# COMT, Catechol O-methyltransferase in Canis lupus

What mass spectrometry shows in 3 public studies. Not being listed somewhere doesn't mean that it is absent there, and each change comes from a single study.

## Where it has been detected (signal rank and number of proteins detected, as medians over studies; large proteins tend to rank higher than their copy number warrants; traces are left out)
- endothelial colony-forming cells — #740 of 7200 (1 study)
- mammary tumor — #710 of 2000 (1 study)

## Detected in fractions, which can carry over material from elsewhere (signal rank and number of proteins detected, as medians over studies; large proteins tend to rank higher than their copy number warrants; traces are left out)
- duodenum, mucus — #530 of 3300 (1 study)
- distal colon, mucus — #620 of 3600 (1 study)
- ileum, mucus — #680 of 3100 (1 study)
- proximal colon, mucus — #700 of 3200 (1 study)
- jejunum, mucus — #800 of 3500 (1 study)
- cecum, mucus — #780 of 2700 (1 study)